Title: Rhodotorula toruloides RHTO_05451 (COPII-coated vesicle membrane protein)

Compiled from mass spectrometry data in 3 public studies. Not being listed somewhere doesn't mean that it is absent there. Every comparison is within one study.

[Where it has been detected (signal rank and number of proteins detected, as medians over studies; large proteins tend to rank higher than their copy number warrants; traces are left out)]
cultured cells [no. 1200 of 2800 (3 studies, 940 to 1400)]

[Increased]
adapted strain with 20 mmol/L H2O2 (171 h) vs parental strain without H2O2 (168 h), both in late stationary phase [Rhodotorula toruloides cells grown on xylose in batch bioreactors]: 1.6x (n=3)

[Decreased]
120 h stationary phase vs 48 h exponential phase [Rhodotorula toruloides cells grown on xylose in batch bioreactors]: 1.5x (n=3)
168 h late stationary phase vs 48 h exponential phase [Rhodotorula toruloides cells grown on xylose in batch bioreactors]: 1.6x (n=3)